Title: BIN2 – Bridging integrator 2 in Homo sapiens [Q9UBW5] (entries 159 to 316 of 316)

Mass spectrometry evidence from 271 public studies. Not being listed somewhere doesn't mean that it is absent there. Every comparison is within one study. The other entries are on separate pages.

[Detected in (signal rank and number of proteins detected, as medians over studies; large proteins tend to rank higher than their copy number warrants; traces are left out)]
• HMy2.C1R cells | #4600 of 7700 (1 study)
• jejunal mucosa | #4300 of 6400 (1 study)
• iPSC-derived macrophages | #4700 of 7200 (2 studies, 3400 to 6000)
• ovarian tumor | #5100 of 8100 (2 studies, 4600 to 5600)
• cultured cancer cells | #5200 of 8300 (1 study)
• trophectoderm-like cells | #5300 of 8600 (1 study)
• liver metastasis | #4900 of 7000 (1 study)
• Merkel cell carcinoma xenograft tumor (Homo sapiens with Mus musculus) | #6200 of 11000 (1 study)

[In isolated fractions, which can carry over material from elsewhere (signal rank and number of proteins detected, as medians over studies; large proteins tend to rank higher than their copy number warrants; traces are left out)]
• platelets, secretome | #130 of 1900 (1 study)
• wound fluid, peptide fraction (<30 kDa filtrate) | #93 of 840 (1 study)
• leukocyte- and platelet-rich fibrin, culture medium | #97 of 900 (1 study)
• neutrophils, cytosol | #160 of 980 (2 studies, 120 to 200)
• hemodialysis filter membrane eluate, eluate | #180 of 1000 (1 study)
• blood plasma, extracellular vesicles | #220 of 1500 (5 studies, 81 to 670)
• platelets, extracellular vesicles | #190 of 810 (1 study)
• OMM2.5 cells, extracellular vesicles | #340 of 1600 (1 study)
• blood plasma, depleted of abundant proteins | #410 of 2200 (5 studies, 230 to 570)
• plasma cells, cell surface | #940 of 3500 (1 study)

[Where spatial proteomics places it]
• cytosol | THP-1 cells

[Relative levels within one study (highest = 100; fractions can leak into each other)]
• haematopoietic and lymphoid cancer cell lines 100, pleura cancer cell lines 11, prostate cancer cell lines 9, stomach cancer cell lines 8, down to esophagus cancer cell lines 6
• Kupffer cells 100
• OCI-AML2 cells 100, MV4-11 cells 98, THP-1 cells 84, MOLM-13 cells 81, down to Kasumi-1 cells 8
• TALL-104 cells 100, COG-LL-332h cells 86, CCRF-CEM cells 75, CCRF-HSB-2 cells 65, down to COG-LL-394h cells 5
• Jurkat cells 100, SK-N-AS cells 51, HEK293T cells 44, CAL-33 cells 25
• Jurkat cells 100
• MM.1S cells extracellular vesicles 100, U266 cells extracellular vesicles 24, H929 cells extracellular vesicles 8

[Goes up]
• activated platelet-rich plasma vs platelet-poor plasma — blood plasma fractions of elderly patients after depletion of abundant proteins — 250-fold (n=32)
• TWS119 (7 µmol/L) vs DMSO — chronically stimulated human primary CD8+ T cells expanded in culture — 2.6-fold (n=3)
• subarachnoid hemorrhage vs control — cerebrospinal fluid from human patients — 2-fold (n=4)
• sodium butyrate (0.5 mM, 5 days) vs undifferentiated — human HL-60 clone 15 cells — 1.6-fold (n=4)
• sodium butyrate plus IL-5 (5 days) vs undifferentiated — human HL-60 clone 15 cells — 1.6-fold (n=4)
• 1 mM FAC with copper vs untreated — human Huh7 hepatoma cells — 1.5-fold (n=4)
• 10 mM FAC with copper vs untreated — human Huh7 hepatoma cells — 1.5-fold (n=4)
• aneurysm tissue without thrombus vs control aorta — infrarenal abdominal aorta tissue from human adults — 9.2-fold (n=5)
• lymphocyte-rich hepatocellular carcinoma vs adjacent normal tissue — formalin-fixed paraffin-embedded liver tissue from patients with hepatocellular carcinoma — 4-fold (n=13)
• CAF-induced MDSC vs immature dendritic cells — monocyte-derived myeloid cells from healthy human blood donors — 1.6-fold (n=3)
• CTCF degradation by IAA (24 h) vs untreated — human SEM B-cell acute lymphoblastic leukemia cells carrying an auxin-inducible degron on CTCF — 1.4-fold (n=3)
• CTCF degradation by IAA (48 h) vs untreated — human SEM B-cell acute lymphoblastic leukemia cells carrying an auxin-inducible degron on CTCF — 1.9-fold (n=3)
• 2 days after wounding vs 1 day after wounding — full-thickness skin biopsies from leg wounds of healthy older adults — 2.5-fold (n=14)
• 7 days after wounding vs 1 day after wounding — full-thickness skin biopsies from leg wounds of healthy older adults — 1.4-fold (n=14)
• periprosthetic joint infection vs non-infectious arthroplasty failure — sonicate fluid from arthroplasty components removed at revision surgery from people — 3.1-fold (n=24)
• postoperative leakage vs no leakage, day 3 after surgery — postoperative abdominal drain fluid from patients after pancreatic surgery — 1.7-fold (n=14)
• TNF plus cycloheximide (24 h) vs before treatment — culture supernatant of human THP-1 cells — 1.9-fold (n=4)
• 2% DMSO vs N2B27 medium without DMSO — human naive pluripotent stem cells differentiated in 2D culture toward trophectoderm — 2.2-fold
• prostratin vs untreated — human U1 promonocytic cells latently infected with HIV-1 — 1.7-fold (n=3)
• DON plus prostratin vs untreated — human U1 promonocytic cells latently infected with HIV-1 — 1.3-fold (n=3)
• prostratin vs untreated — human U937 promonocytic cells — 1.5-fold (n=3)
• reconditioning with whole blood vs decellularized — tissue-engineered human veins — 5.3-fold (n=15)

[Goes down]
• adrenocortical tumour vs normal adrenal tissue — adrenal gland tissue from children — 1.7-fold (n=32)
• TGS1 knockdown vs control shRNA — human acute myeloid leukaemia cells — 2-fold (n=3)
• EBV infection (2 days) vs uninfected — primary B cells isolated from human peripheral blood and cultured — 2-fold (n=3)
• EBV infection (4 days) vs uninfected — primary B cells isolated from human peripheral blood and cultured — 3.5-fold (n=3)
• EBV infection (7 days) vs uninfected — primary B cells isolated from human peripheral blood and cultured — 2.7-fold (n=3)
• EBV infection (14 days) vs uninfected — primary B cells isolated from human peripheral blood and cultured — 1.7-fold (n=3)
• EBV infection (28 days) vs uninfected — primary B cells isolated from human peripheral blood and cultured — 2.1-fold (n=3)
• 96 h after BCR stimulation vs before stimulation — primary chronic lymphocytic leukemia B cells from peripheral blood of patients, cultured ex vivo — 1.9-fold (n=6)
• day 11 vs day 7 of culture — human hematopoietic stem cells cultured ex vivo — 3.9-fold (n=4)
• M1 macrophages vs monocytes — monocyte-derived myeloid cells from healthy human blood donors vs monocytes from healthy human blood donors — 3.2-fold (n=3)
• M2 macrophages vs monocytes — monocyte-derived myeloid cells from healthy human blood donors vs monocytes from healthy human blood donors — 3.5-fold (n=3)
• stimulation (anti-CD3/CD28, IL-12, IL-18, 18 h) vs IL-2 only — IL-2 expanded human MAIT cells isolated from blood and cultured — 1.5-fold (n=4)
• chronic vs acute stimulation at day 6 — in vitro stimulated primary human T cells — 6.7-fold (n=3)
• chronic vs acute stimulation at day 8 — in vitro stimulated primary human T cells — 12-fold (n=3)
• U266 EVs vs MM.1s EVs — extracellular vesicles from human U266 multiple myeloma cells vs extracellular vesicles from human MM.1s multiple myeloma cells — 4.1-fold (n=3)

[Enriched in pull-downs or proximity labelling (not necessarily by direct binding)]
• nanoparticle set A enrichment vs no nanoparticles — human cerebrospinal fluid peptides in the flow-through of mixed-mode anion exchange glycopeptide enrichment — quantified only in Nanoparticle A (n=2)
• Kv1.3-TurboID fusion pull-down vs non-TurboID control pull-down — streptavidin pull-downs of biotinylated proteins from human Jurkat T cells — quantified only in Kv1.3-TurboID (n=3)
• BirA-KINDLIN3 vs wild type, both with biotin — streptavidin pull-downs from human NB4 promyelocytic leukemia cells differentiated with ATRA for 7 days — quantified only in BirA-KINDLIN3 + biotin (n=3)

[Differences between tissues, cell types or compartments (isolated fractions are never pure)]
• primary adipocytes vs stromal vascular fraction — Homo sapiens — 4.1-fold lower (n=7)
• immune-enriched vs tumor-enriched cellular neighborhood — archival FFPE triple-negative breast cancer tissue, laser-microdissected cellular neighborhoods — 4.8-fold higher (n=4)
• nucleus vs cytosol, resting cells — Homo sapiens CD4+ T cells — 3.6-fold lower (n=3)
• membrane/organelle fraction vs cytosol, resting cells — Homo sapiens CD4+ T cells — 2.3-fold lower (n=3)
• CD8+ T cells vs B cells — Homo sapiens — 4.9-fold higher (n=4)
• cultured fibroblasts vs cultured keratinocytes — Homo sapiens — quantified only in fibroblasts (n=5)
• 100,000 g pellet vs 10,000 g pellet — extracellular vesicles from conditioned medium of human Jurkat cells — 1.8-fold lower (n=3)

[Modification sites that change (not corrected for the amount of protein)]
• S245 phosphorylation (A0A0A0MT10): SCF (8 min) vs untreated — human skin-derived mast cells cultured from skin — 1.8-fold higher (n=3)
• S245 phosphorylation (A0A0A0MT10): SCF (30 min) vs untreated — human skin-derived mast cells cultured from skin — 2.7-fold higher (n=3)
• S245 phosphorylation (A0A0A0MT10): SCF (8 min) vs untreated — human skin-derived mast cells cultured from foreskin tissue — 1.8-fold higher (n=3)
• S245 phosphorylation (A0A0A0MT10): SCF (30 min) vs untreated — human skin-derived mast cells cultured from foreskin tissue — 2.7-fold higher (n=3)
• S249 phosphorylation (A0A0A0MT10): SCF (8 min) vs untreated — human skin-derived mast cells cultured from skin — 3.2-fold higher (n=3)
• S249 phosphorylation (A0A0A0MT10): SCF (30 min) vs untreated — human skin-derived mast cells cultured from skin — 8.3-fold higher (n=3)
• S249 phosphorylation (A0A0A0MT10): SCF (8 min) vs untreated — human skin-derived mast cells cultured from foreskin tissue — 3.2-fold higher (n=3)
• S249 phosphorylation (A0A0A0MT10): SCF (30 min) vs untreated — human skin-derived mast cells cultured from foreskin tissue — 8.3-fold higher (n=3)
• S259 phosphorylation (Q9UBW5): CRP-XL (10 µg/ml, 5 min) vs resting — washed blood platelets from healthy adult volunteers — 2.3-fold higher (n=5)
• S259 phosphorylation (Q9UBW5): activation for 15 min vs unstimulated — human Jurkat T cells — 1.6-fold higher (n=3)
• S259 phosphorylation (Q9UBW5): z-VAD-FMK added to carfilzomib vs carfilzomib alone — human MM.1S multiple myeloma cells — 1.6-fold higher (n=3)
• S259 phosphorylation (Q9UBW5): SCF (8 min) vs untreated — human skin-derived mast cells cultured from skin — 2.8-fold higher (n=3)
• S259 phosphorylation (A0A0A0MT10): SCF (30 min) vs untreated — human skin-derived mast cells cultured from skin — 5.2-fold higher (n=3)
• S259 phosphorylation (A0A0A0MT10): SCF (8 min) vs untreated — human skin-derived mast cells cultured from foreskin tissue — 14-fold higher (n=3)
• S259 phosphorylation (A0A0A0MT10): SCF (30 min) vs untreated — human skin-derived mast cells cultured from foreskin tissue — 5.2-fold higher (n=3)
• S263 phosphorylation (A0A0A0MT10): SCF (8 min) vs untreated — human skin-derived mast cells cultured from skin — quantified only in SCF 8 min (n=3)
• S263 phosphorylation (A0A0A0MT10): SCF (30 min) vs untreated — human skin-derived mast cells cultured from skin — quantified only in SCF 30 min (n=3)
• S263 phosphorylation (A0A0A0MT10): SCF (8 min) vs untreated — human skin-derived mast cells cultured from foreskin tissue — quantified only in SCF 8 min (n=3)
• S263 phosphorylation (A0A0A0MT10): SCF (30 min) vs untreated — human skin-derived mast cells cultured from foreskin tissue — quantified only in SCF 30 min (n=3)
• S266 phosphorylation (A0A0A0MT10): SCF (30 min) vs untreated — human skin-derived mast cells cultured from skin — 1.7-fold higher (n=3)
• S266 phosphorylation (A0A0A0MT10): SCF (30 min) vs untreated — human skin-derived mast cells cultured from foreskin tissue — 1.7-fold higher (n=3)
• S272 phosphorylation (Q9UBW5): CRP-XL (10 µg/ml, 5 min) vs resting — washed blood platelets from healthy adult volunteers — 1.5-fold higher (n=5)
• S277 phosphorylation (Q9UBW5): SCF (8 min) vs untreated — human skin-derived mast cells cultured from skin — quantified only in SCF 8 min (n=3)
• S280 phosphorylation (Q9UBW5): SCF (8 min) vs untreated — human skin-derived mast cells cultured from skin — quantified only in SCF 8 min (n=3)
• S282 phosphorylation (Q9UBW5): CRP-XL (10 µg/ml, 5 min) vs resting — washed blood platelets from healthy adult volunteers — 2.5-fold higher (n=5)
• S357 phosphorylation (Q9UBW5): activation for 15 min vs unstimulated — human Jurkat T cells — 1.5-fold lower (n=3)
• S357 phosphorylation (Q9UBW5): activation for 6 h vs unstimulated — human Jurkat T cells — 2.4-fold lower (n=3)
• S357 phosphorylation (Q9UBW5): activation for 18 h vs unstimulated — human Jurkat T cells — 1.8-fold lower (n=3)
• S357 phosphorylation (Q9UBW5): lipid-tethered Siglec-9 glycopolypeptide vs vehicle, both with LPS for 5 min — CMAS knockout THP-1 macrophages stimulated with LPS — 1.5-fold lower (n=3)
• S361 phosphorylation (A0A0A0MT10): SCF (8 min) vs untreated — human skin-derived mast cells cultured from skin — quantified only in SCF 8 min (n=3)
• S361 phosphorylation (A0A0A0MT10): SCF (30 min) vs untreated — human skin-derived mast cells cultured from skin — quantified only in SCF 30 min (n=3)
• S361 phosphorylation (A0A0A0MT10): SCF (8 min) vs untreated — human skin-derived mast cells cultured from foreskin tissue — quantified only in SCF 8 min (n=3)
• S361 phosphorylation (A0A0A0MT10): SCF (30 min) vs untreated — human skin-derived mast cells cultured from foreskin tissue — quantified only in SCF 30 min (n=3)
• S369 phosphorylation (Q9UBW5): CRP-XL (10 µg/ml, 5 min) vs resting — washed blood platelets from healthy adult volunteers — 2-fold higher (n=5)
• S375 phosphorylation (Q9UBW5): CRP-XL (10 µg/ml, 5 min) vs resting — washed blood platelets from healthy adult volunteers — 1.4-fold higher (n=5)
• S381 phosphorylation (A0A0A0MT10): SCF (8 min) vs untreated — human skin-derived mast cells cultured from skin — 72-fold higher (n=3)
• S381 phosphorylation (A0A0A0MT10): SCF (30 min) vs untreated — human skin-derived mast cells cultured from skin — 49-fold higher (n=3)
• S381 phosphorylation (A0A0A0MT10): SCF (8 min) vs untreated — human skin-derived mast cells cultured from foreskin tissue — 72-fold higher (n=3)
• S381 phosphorylation (A0A0A0MT10): SCF (30 min) vs untreated — human skin-derived mast cells cultured from foreskin tissue — 49-fold higher (n=3)
• S395 phosphorylation (Q9UBW5): CRP-XL (10 µg/ml, 5 min) vs resting — washed blood platelets from healthy adult volunteers — 1.8-fold higher (n=5)
• S395 phosphorylation (Q9UBW5): activation for 6 h vs unstimulated — human Jurkat T cells — 1.9-fold lower (n=3)
• S395 phosphorylation (Q9UBW5): z-VAD-FMK added to carfilzomib vs carfilzomib alone — human MM.1S multiple myeloma cells — 2.3-fold lower (n=3)
• S395 phosphorylation (Q9UBW5): SCF (8 min) vs untreated — human skin-derived mast cells cultured from skin — 5-fold higher (n=3)
• S397 phosphorylation (A0A0A0MT10): SCF (8 min) vs untreated — human skin-derived mast cells cultured from skin — 4.2-fold higher (n=3)
• S397 phosphorylation (A0A0A0MT10): SCF (30 min) vs untreated — human skin-derived mast cells cultured from skin — 5-fold higher (n=3)
• S397 phosphorylation (A0A0A0MT10): SCF (8 min) vs untreated — human skin-derived mast cells cultured from foreskin tissue — 4.2-fold higher (n=3)
• S397 phosphorylation (A0A0A0MT10): SCF (30 min) vs untreated — human skin-derived mast cells cultured from foreskin tissue — 5-fold higher (n=3)
• S422 phosphorylation (A0A0A0MT10): SCF (8 min) vs untreated — human skin-derived mast cells cultured from skin — 2.1-fold higher (n=3)
• S422 phosphorylation (A0A0A0MT10): SCF (30 min) vs untreated — human skin-derived mast cells cultured from skin — 3.4-fold higher (n=3)
• S422 phosphorylation (A0A0A0MT10): SCF (8 min) vs untreated — human skin-derived mast cells cultured from foreskin tissue — 2.1-fold higher (n=3)
• S422 phosphorylation (A0A0A0MT10): SCF (30 min) vs untreated — human skin-derived mast cells cultured from foreskin tissue — 3.4-fold higher (n=3)
• S430 phosphorylation (A0A0A0MT10): SCF (8 min) vs untreated — human skin-derived mast cells cultured from skin — 2.3-fold lower (n=3)
• S430 phosphorylation (A0A0A0MT10): SCF (30 min) vs untreated — human skin-derived mast cells cultured from skin — 6-fold lower (n=3)
• S430 phosphorylation (A0A0A0MT10): SCF (8 min) vs untreated — human skin-derived mast cells cultured from foreskin tissue — 2.3-fold lower (n=3)
• S430 phosphorylation (A0A0A0MT10): SCF (30 min) vs untreated — human skin-derived mast cells cultured from foreskin tissue — 6-fold lower (n=3)
• S433 phosphorylation (A0A0A0MT10): SCF (8 min) vs untreated — human skin-derived mast cells cultured from skin — 3.5-fold higher (n=3)
• S433 phosphorylation (A0A0A0MT10): SCF (30 min) vs untreated — human skin-derived mast cells cultured from skin — 2.3-fold higher (n=3)
• S433 phosphorylation (A0A0A0MT10): SCF (8 min) vs untreated — human skin-derived mast cells cultured from foreskin tissue — 3.5-fold higher (n=3)
• S433 phosphorylation (A0A0A0MT10): SCF (30 min) vs untreated — human skin-derived mast cells cultured from foreskin tissue — 2.3-fold higher (n=3)
• S435 phosphorylation (Q9UBW5): CRP-XL (10 µg/ml, 5 min) vs resting — washed blood platelets from healthy adult volunteers — 2.2-fold higher (n=5)
• S436 phosphorylation (Q9UBW5): CRP-XL (10 µg/ml, 5 min) vs resting — washed blood platelets from healthy adult volunteers — 2.8-fold lower (n=5)
• S436 phosphorylation (Q9UBW5): activation for 6 h vs unstimulated — human Jurkat T cells — 3-fold higher (n=3)
• S437 phosphorylation (A0A0A0MT10): SCF (8 min) vs untreated — human skin-derived mast cells cultured from skin — 1.8-fold higher (n=3)
• S437 phosphorylation (A0A0A0MT10): SCF (30 min) vs untreated — human skin-derived mast cells cultured from skin — 1.8-fold higher (n=3)
• S437 phosphorylation (A0A0A0MT10): SCF (8 min) vs untreated — human skin-derived mast cells cultured from foreskin tissue — 1.8-fold higher (n=3)
• S437 phosphorylation (A0A0A0MT10): SCF (30 min) vs untreated — human skin-derived mast cells cultured from foreskin tissue — 1.8-fold higher (n=3)
• S440 phosphorylation (Q9UBW5): CRP-XL (10 µg/ml, 5 min) vs resting — washed blood platelets from healthy adult volunteers — 1.6-fold higher (n=5)
• S444 phosphorylation (Q9UBW5): z-VAD-FMK added to carfilzomib vs carfilzomib alone — human MM.1S multiple myeloma cells — 4.6-fold lower (n=3)
• S444 phosphorylation (Q9UBW5): lipid-tethered Siglec-9 glycopolypeptide vs vehicle, both with LPS for 5 min — CMAS knockout THP-1 macrophages stimulated with LPS — 2.2-fold lower (n=3)
• S451 phosphorylation (Q9UBW5): CRP-XL (10 µg/ml, 5 min) vs resting — washed blood platelets from healthy adult volunteers — 2.7-fold higher (n=5)
• S451 phosphorylation (Q9UBW5): activation for 18 h vs unstimulated — human Jurkat T cells — 1.8-fold lower (n=3)
• S458 phosphorylation (Q9UBW5): activation for 6 h vs unstimulated — human Jurkat T cells — 1.6-fold lower (n=3)
• S462 phosphorylation (Q9UBW5): CRP-XL (10 µg/ml, 5 min) vs resting — washed blood platelets from healthy adult volunteers — 1.9-fold higher (n=5)
• T270 phosphorylation (Q9UBW5): CRP-XL (10 µg/ml, 5 min) vs resting — washed blood platelets from healthy adult volunteers — 2-fold higher (n=5)
• T276 phosphorylation (Q9UBW5): CRP-XL (10 µg/ml, 5 min) vs resting — washed blood platelets from healthy adult volunteers — 2.6-fold higher (n=5)
• T296 phosphorylation (Q9UBW5): CRP-XL (10 µg/ml, 5 min) vs resting — washed blood platelets from healthy adult volunteers — 2-fold lower (n=5)
• T366 phosphorylation (Q9UBW5): CRP-XL (10 µg/ml, 5 min) vs resting — washed blood platelets from healthy adult volunteers — 1.4-fold lower (n=5)
• T446 phosphorylation (Q9UBW5): CRP-XL (10 µg/ml, 5 min) vs resting — washed blood platelets from healthy adult volunteers — 1.7-fold lower (n=5)
• T446 phosphorylation (Q9UBW5): YBX1 shRNA knockdown vs non-targeting shRNA — human HEL erythroleukemia cells carrying JAK2 V617F — 5.1-fold higher (n=4)
• T454 phosphorylation (Q9UBW5): CRP-XL (10 µg/ml, 5 min) vs resting — washed blood platelets from healthy adult volunteers — 1.4-fold higher (n=5)
• T461 phosphorylation (Q9UBW5): CRP-XL (10 µg/ml, 5 min) vs resting — washed blood platelets from healthy adult volunteers — 2.2-fold higher (n=5)
• T478 phosphorylation (Q9UBW5): activation for 6 h vs unstimulated — human Jurkat T cells — 1.7-fold lower (n=3)
• T478 phosphorylation (Q9UBW5): z-VAD-FMK added to carfilzomib vs carfilzomib alone — human MM.1S multiple myeloma cells — 1.8-fold higher (n=3)
• T478 phosphorylation (Q9UBW5): lipid-tethered Siglec-9 glycopolypeptide vs vehicle, both with LPS for 5 min — CMAS knockout THP-1 macrophages stimulated with LPS — 1.4-fold higher (n=3)
• Y232 phosphotyrosine (Q9UBW5): CRP-XL (10 µg/ml, 5 min) vs resting — washed blood platelets from healthy adult volunteers — 1.7-fold lower (n=5)